Proteins of normal human meningeal tissue (rows 1–241 of 2419)

Normal meninges, the membranes that wrap the brain, were obtained as frozen donor tissue and analysed by label-free proteomics. They served as the non-tumour reference in a study of lower-grade meningiomas, tumours that arise from the arachnoid layer of the meninges.

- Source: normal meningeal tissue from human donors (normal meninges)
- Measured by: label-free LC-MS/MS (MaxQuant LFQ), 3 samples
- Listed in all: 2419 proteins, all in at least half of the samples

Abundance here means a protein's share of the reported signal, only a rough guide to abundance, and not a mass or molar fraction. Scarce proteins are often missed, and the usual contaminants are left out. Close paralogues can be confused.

- HBA1 – Hemoglobin subunit alpha: 160000 ppm
- HBB – Hemoglobin subunit beta: 66000 ppm
- ACTG1 – Actin, cytoplasmic 2: 56000 ppm
- FLNA – Filamin-A: 19000 ppm
- TAGLN – Transgelin: 15000 ppm
- H2BC4/H2BC14/H2BC15/… – Histone H2B type 1-C/E/F/G/I: 13000 ppm
- ANXA2/ANXA2P2 – Annexin A2: 12000 ppm
- COL14A1 – Collagen alpha-1(XIV) chain: 10000 ppm
- AHNAK – Neuroblast differentiation-associated protein AHNAK: 9700 ppm
- GAPDH – Glyceraldehyde-3-phosphate dehydrogenase: 9500 ppm
- SPTAN1 – Spectrin alpha chain, non-erythrocytic 1: 9300 ppm
- A2M – Alpha-2-macroglobulin: 8900 ppm
- PKM – Pyruvate kinase PKM: 8800 ppm
- MYH11 – Myosin-11: 8700 ppm
- PRDX2 – Peroxiredoxin-2: 7800 ppm
- TUBA1B – Tubulin alpha-1B chain: 7400 ppm
- HP – Haptoglobin: 7400 ppm
- ATP5F1A – ATP synthase F(1) complex subunit alpha, mitochondrial: 6900 ppm
- C3 – Complement C3: 6800 ppm
- TUBB4B – Tubulin beta-4B chain: 6500 ppm
- SPTBN1 – Spectrin beta chain, non-erythrocytic 1: 6400 ppm
- CLTC – Clathrin heavy chain 1: 6300 ppm
- ATP1A2 – Sodium/potassium-transporting ATPase subunit alpha-2: 6300 ppm
- APOB – Apolipoprotein B (Including Ag(X) antigen): 6200 ppm
- B4E1B2 – cDNA FLJ53691, highly similar to Serotransferrin: 6100 ppm
- DPYSL2 – Dihydropyrimidinase-related protein 2: 5700 ppm
- MDH2 – Malate dehydrogenase, mitochondrial: 5700 ppm
- ACTA2/ACTG2 – Actin, aortic smooth muscle: 5500 ppm
- ANXA5 – Annexin A5: 5300 ppm
- ALDOA – Fructose-bisphosphate aldolase A: 4900 ppm
- TPM1 – Tropomyosin 1 (Alpha), isoform CRA_f: 4900 ppm
- ENO1 – Alpha-enolase: 4800 ppm
- ATP5F1B – ATP synthase F(1) complex subunit beta, mitochondrial: 4700 ppm
- HK1 – Hexokinase-1: 4000 ppm
- PGK1 – Phosphoglycerate kinase 1: 3800 ppm
- SERPINA1 – Alpha-1-antitrypsin: 3600 ppm
- CFL1 – Cofilin-1: 3500 ppm
- CA1 – Carbonic anhydrase 1: 3500 ppm
- MYH9 – Myosin-9: 3400 ppm
- ACTN4 – Alpha-actinin-4: 3200 ppm
- VIM – Vimentin: 3100 ppm
- LDHB – L-lactate dehydrogenase B chain: 3100 ppm
- H1-4 – Histone H1.4: 3100 ppm
- HSP90AA1 – Heat shock protein HSP 90-alpha: 3100 ppm
- TNR – Tenascin-R: 3000 ppm
- VCL – Vinculin: 2900 ppm
- CSRP1 – Cysteine and glycine-rich protein 1: 2900 ppm
- H3-3A – Histone H3.3: 2900 ppm
- HSPG2 – Basement membrane-specific heparan sulfate proteoglycan core protein: 2800 ppm
- TTN – Titin: 2800 ppm
- PRDX6 – Peroxiredoxin-6: 2700 ppm
- DYNC1H1 – Cytoplasmic dynein 1 heavy chain 1: 2700 ppm
- PPIA – Peptidyl-prolyl cis-trans isomerase A: 2700 ppm
- HEL-S-273 – Epididymis secretory protein Li 273: 2700 ppm
- A0A142CHG9 – GO2-q chimeric G-protein: 2600 ppm
- TPI1 – Triosephosphate isomerase: 2500 ppm
- STXBP1 – Syntaxin-binding protein 1: 2500 ppm
- GFAP – Glial fibrillary acidic protein: 2500 ppm
- ACTN1 – Alpha-actinin-1: 2500 ppm
- SLC25A6 – ADP/ATP translocase 3: 2500 ppm
- CES1 – Liver carboxylesterase 1: 2400 ppm
- TUBB2B – Tubulin beta-2B chain: 2400 ppm
- CP – Ceruloplasmin: 2300 ppm
- CNTN1 – Contactin-1: 2300 ppm
- PLP1 – Myelin proteolipid protein: 2300 ppm
- AOC3 – Amine oxidase [copper-containing] 3: 2300 ppm
- SYN1 – Synapsin-1: 2200 ppm
- YWHAE – 14-3-3 protein epsilon: 2200 ppm
- CKB – Creatine kinase B-type: 2100 ppm
- NCAM1 – Neural cell adhesion molecule 1: 2100 ppm
- CALM3/CALM2/CALM1 – Calmodulin-3: 2000 ppm
- IGHA1 – Immunoglobulin heavy constant alpha 1: 2000 ppm
- DNM1 – Dynamin-1: 2000 ppm
- C4B – Complement C4-B: 2000 ppm
- ANXA1 – Annexin A1: 2000 ppm
- EEF1A1/EEF1A1P5 – Elongation factor 1-alpha 1: 1900 ppm
- ACO2 – Aconitate hydratase, mitochondrial: 1900 ppm
- ATP1A1 – Sodium/potassium-transporting ATPase subunit alpha-1: 1900 ppm
- CNN1 – Calponin-1: 1900 ppm, seen in 2 of 3
- PLEC – Plectin: 1900 ppm
- CALD1 – Caldesmon: 1900 ppm
- PEBP1 – Phosphatidylethanolamine-binding protein 1: 1900 ppm
- HSPA8 – Heat shock cognate 71 kDa protein: 1800 ppm
- GSN – Gelsolin: 1800 ppm
- MDH1 – Malate dehydrogenase, cytoplasmic: 1800 ppm
- GLUD1/GLUD2 – Glutamate dehydrogenase 1, mitochondrial: 1700 ppm
- APOA1 – Apolipoprotein A-I: 1700 ppm
- LDHA – L-lactate dehydrogenase A chain: 1700 ppm
- ALDOC – Fructose-bisphosphate aldolase C: 1700 ppm
- HSP90B1 – Endoplasmin: 1700 ppm
- GNAI2 – Guanine nucleotide-binding protein G(i) subunit alpha-2: 1700 ppm
- FLNB – Filamin-B: 1600 ppm
- C4BPA – C4b-binding protein alpha chain: 1600 ppm
- ENO2 – Gamma-enolase: 1600 ppm
- SERPINA3 – Alpha-1-antichymotrypsin: 1600 ppm
- ANXA6 – Annexin A6: 1600 ppm
- CFH – Complement factor H: 1600 ppm
- DSTN – Destrin: 1600 ppm
- ATP1A3 – Sodium/potassium-transporting ATPase subunit alpha-3: 1600 ppm
- PRDX1 – Peroxiredoxin-1: 1600 ppm
- TLN1 – Talin-1: 1600 ppm
- PARK7 – Parkinson disease protein 7: 1500 ppm
- SPTB – Spectrin beta chain, erythrocytic: 1400 ppm
- VCP – Transitional endoplasmic reticulum ATPase: 1400 ppm
- NSF – Vesicle-fusing ATPase: 1400 ppm
- PYGB – Glycogen phosphorylase, brain form: 1400 ppm
- TNXB – Tenascin-X: 1400 ppm
- SLC4A1 – Band 3 anion transport protein: 1400 ppm
- ATP6V0A1 – V-type proton ATPase 116 kDa subunit a 1: 1300 ppm
- DKFZp686C15213 – Uncharacterized protein DKFZp686C15213: 1300 ppm
- ANK2 – Ankyrin-2: 1300 ppm
- H2BC21/H2BC3/H2BC17 – Histone H2B type 2-E: 1200 ppm, seen in 2 of 3
- CRYM – Ketimine reductase mu-crystallin: 1200 ppm
- HSPD1 – 60 kDa heat shock protein, mitochondrial: 1200 ppm
- CAND1 – Cullin-associated NEDD8-dissociated protein 1: 1200 ppm
- PFKM – ATP-dependent 6-phosphofructokinase, muscle type: 1200 ppm
- ITIH4 – Inter-alpha-trypsin inhibitor heavy chain H4: 1200 ppm
- CRP – C-reactive protein: 1200 ppm, seen in 2 of 3
- CAT – Catalase: 1200 ppm
- NNT – NAD(P) transhydrogenase, mitochondrial: 1200 ppm
- AGRN – Agrin: 1200 ppm
- PTPRZ1 – Receptor-type tyrosine-protein phosphatase zeta: 1100 ppm
- DPYSL5 – Dihydropyrimidinase-related protein 5: 1100 ppm
- EPHX1 – Epoxide hydrolase 1: 1100 ppm
- SPTA1 – Spectrin alpha chain, erythrocytic 1: 1100 ppm
- HSPA1B/HSPA1A – Heat shock 70 kDa protein 1B: 1100 ppm
- COL12A1 – Collagen alpha-1(XII) chain: 1100 ppm
- GOT1 – Aspartate aminotransferase, cytoplasmic: 1100 ppm
- ALDH2 – Aldehyde dehydrogenase, mitochondrial: 1000 ppm
- HSPA5 – Endoplasmic reticulum chaperone BiP: 1000 ppm
- DDAH1 – N(G),N(G)-dimethylarginine dimethylaminohydrolase 1: 1000 ppm
- LMNA – Prelamin-A/C: 1000 ppm
- PRDX5 – Peroxiredoxin-5, mitochondrial: 1000 ppm
- TAGLN2 – Transgelin-2: 990 ppm
- BCAM – Basal cell adhesion molecule: 980 ppm
- SYNJ1 – Synaptojanin-1: 980 ppm
- CAV1 – Caveolin-1: 970 ppm
- ORM1 – Alpha-1-acid glycoprotein 1: 960 ppm, seen in 2 of 3
- SLC25A3 – Solute carrier family 25 member 3: 940 ppm
- GNB1 – Guanine nucleotide-binding protein G(I)/G(S)/G(T) subunit beta-1: 930 ppm
- SORBS2 – Sorbin and SH3 domain-containing protein 2: 930 ppm
- CST3 – Cystatin-C: 920 ppm
- GDI1 – Rab GDP dissociation inhibitor alpha: 910 ppm
- IDH2 – Isocitrate dehydrogenase [NADP], mitochondrial: 900 ppm
- MBP – Myelin basic protein: 900 ppm
- CTSD – Cathepsin D: 900 ppm
- HSP90AB1 – Heat shock protein HSP 90-beta: 890 ppm
- SLC25A4 – ADP/ATP translocase 1: 890 ppm
- ATP6V1A – V-type proton ATPase catalytic subunit A: 890 ppm
- NPEPPS – Puromycin-sensitive aminopeptidase: 890 ppm
- ATP5PO – ATP synthase peripheral stalk subunit OSCP, mitochondrial: 880 ppm
- PPIB – Peptidyl-prolyl cis-trans isomerase B: 880 ppm
- YWHAZ – 14-3-3 protein zeta/delta: 880 ppm
- VCPIP1 – Deubiquitinating protein VCPIP1: 880 ppm, seen in 2 of 3
- IGL@ – IGL@ protein: 880 ppm
- FGG – Fibrinogen gamma chain: 880 ppm
- CA2 – Carbonic anhydrase 2: 870 ppm
- MYL6 – Myosin light polypeptide 6: 870 ppm
- HPX – Hemopexin: 860 ppm
- GC – Vitamin D-binding protein: 860 ppm, seen in 2 of 3
- RAB3A – Ras-related protein Rab-3A: 860 ppm
- NECAP1 – Adaptin ear-binding coat-associated protein 1: 860 ppm
- AP2B1 – AP-2 complex subunit beta: 860 ppm
- ATP5F1C – ATP synthase F(1) complex subunit gamma, mitochondrial: 840 ppm
- ARF1/ARF3 – ADP-ribosylation factor 1: 830 ppm
- FTL – Ferritin light chain: 830 ppm
- MSN – Moesin: 830 ppm
- GOT2 – Aspartate aminotransferase, mitochondrial: 830 ppm
- GDI2 – Rab GDP dissociation inhibitor beta: 820 ppm
- RAB1A – Ras-related protein Rab-1A: 820 ppm
- CAPZB – F-actin-capping protein subunit beta: 820 ppm
- LRP1 – Prolow-density lipoprotein receptor-related protein 1: 820 ppm
- NFASC – Neurofascin: 820 ppm
- VWF – von Willebrand factor: 810 ppm
- UCHL1 – Ubiquitin carboxyl-terminal hydrolase isozyme L1: 810 ppm
- EHD2 – EH domain-containing protein 2: 810 ppm
- ATP2A2 – Sarcoplasmic/endoplasmic reticulum calcium ATPase 2: 800 ppm
- MAPK1 – Mitogen-activated protein kinase 1: 800 ppm
- PTGDS – Prostaglandin-H2 D-isomerase: 790 ppm, seen in 2 of 3
- CD47 – Leukocyte surface antigen CD47: 790 ppm
- THY1 – Thy-1 membrane glycoprotein: 790 ppm
- VDAC1 – Non-selective voltage-gated ion channel VDAC1: 780 ppm
- HADHA – Trifunctional enzyme subunit alpha, mitochondrial: 780 ppm
- WDR1 – WD repeat domain 1, isoform CRA_a: 780 ppm
- H4C1 – Histone H4: 760 ppm
- SEPTIN7 – Septin-7: 760 ppm
- ANK1 – Ankyrin-1: 750 ppm
- DCN – Decorin: 750 ppm
- TPPP – Tubulin polymerization-promoting protein: 750 ppm
- CANX – Calnexin: 750 ppm
- PRELP – Prolargin: 750 ppm
- SYT1 – Synaptotagmin-1: 750 ppm
- SERPING1 – Plasma protease C1 inhibitor: 730 ppm
- ALDH6A1 – Methylmalonate-semialdehyde/malonate-semialdehyde dehydrogenase [acylating], mitochondrial: 730 ppm
- FABP7 – Fatty acid-binding protein, brain: 730 ppm
- VCAN – Versican core protein: 720 ppm
- CRABP1 – Cellular retinoic acid-binding protein 1: 720 ppm
- SELENBP1 – Methanethiol oxidase: 720 ppm
- TPM3 – Tropomyosin 3 isoform 1: 720 ppm
- ACOT7 – Cytosolic acyl coenzyme A thioester hydrolase: 720 ppm
- ITIH5 – Inter-alpha-trypsin inhibitor heavy chain H5: 710 ppm
- ALDH9A1 – 4-trimethylaminobutyraldehyde dehydrogenase: 710 ppm
- NEFM – Neurofilament medium polypeptide: 710 ppm
- B4DVJ0 – Glucose-6-phosphate isomerase: 700 ppm
- ALDH1L1 – Cytosolic 10-formyltetrahydrofolate dehydrogenase: 700 ppm
- UBA1 – Ubiquitin-like modifier-activating enzyme 1: 700 ppm
- CS – Citrate synthase, mitochondrial: 700 ppm
- ATP2B4 – Plasma membrane calcium-transporting ATPase 4: 690 ppm
- CFB – Complement factor B: 690 ppm
- TUBA4A – Tubulin alpha-4A chain: 690 ppm
- CAMK2A – Calcium/calmodulin-dependent protein kinase type II subunit alpha: 680 ppm, seen in 2 of 3
- FERMT2 – Fermitin family homolog 2: 680 ppm
- ALDH7A1 – Alpha-aminoadipic semialdehyde dehydrogenase: 670 ppm
- COL6A3 – Collagen alpha-3(VI) chain: 670 ppm
- CKMT1A – Creatine kinase U-type, mitochondrial: 670 ppm
- F13A1 – Coagulation factor XIII A chain: 660 ppm
- PPP3CA – Protein phosphatase 3 catalytic subunit alpha: 650 ppm
- TUBA1A – Tubulin alpha-1A chain: 650 ppm
- GANAB – Neutral alpha-glucosidase AB: 650 ppm
- AP2A1 – AP-2 complex subunit alpha-1: 640 ppm
- AK1 – Adenylate kinase isoenzyme 1: 640 ppm
- AP2M1 – AP-2 complex subunit mu: 640 ppm
- NME2 – Nucleoside diphosphate kinase B: 630 ppm
- P4HB – Protein disulfide-isomerase: 630 ppm
- ATP1B1 – Sodium/potassium-transporting ATPase subunit beta-1: 630 ppm
- SNCA – Alpha-synuclein: 630 ppm
- SPTBN2 – Spectrin beta chain, non-erythrocytic 2: 620 ppm
- RAC1 – Ras-related C3 botulinum toxin substrate 1: 620 ppm
- PFKP – ATP-dependent 6-phosphofructokinase, platelet type: 620 ppm
- B7Z8N7 – cDNA FLJ55440, highly similar to Mus musculus cytoplasmic FMR1 interacting protein 2 (Cyfip2), mRNA: 610 ppm
- STX1B – Syntaxin-1B: 610 ppm
- COX4I1 – Cytochrome c oxidase subunit 4 isoform 1, mitochondrial: 610 ppm
- VDAC2 – Non-selective voltage-gated ion channel VDAC2: 610 ppm
- NAPB – Beta-soluble NSF attachment protein: 610 ppm
- CBR1 – Carbonyl reductase [NADPH] 1: 610 ppm
- COL18A1 – Collagen alpha-1(XVIII) chain: 610 ppm
- PDHB – Pyruvate dehydrogenase E1 component subunit beta, mitochondrial: 600 ppm
- HADH – Hydroxyacyl-coenzyme A dehydrogenase, mitochondrial: 590 ppm
- ARPC4 – Actin-related protein 2/3 complex subunit 4: 590 ppm
- RAP1B/RAP1BL – Ras-related protein Rap-1b: 590 ppm
- GSTP1 – Glutathione S-transferase P: 590 ppm

Haemoglobin subunits lead the list, together with plasma proteins such as haptoglobin, alpha-2-macroglobulin, complement C3 and apolipoprotein B, so much of the signal comes from blood held in this vascular tissue. Smooth-muscle proteins (myosin-11, transgelin, smooth-muscle actin) point to vessel walls, and collagen XIV and perlecan to extracellular matrix. Tenascin-R, ATP1A2, DPYSL2 and brain fatty-acid-binding protein suggest that some adjacent neural tissue was included. The normal tissue came from a single donor, so the replicates are repeat samples of one individual rather than separate donors.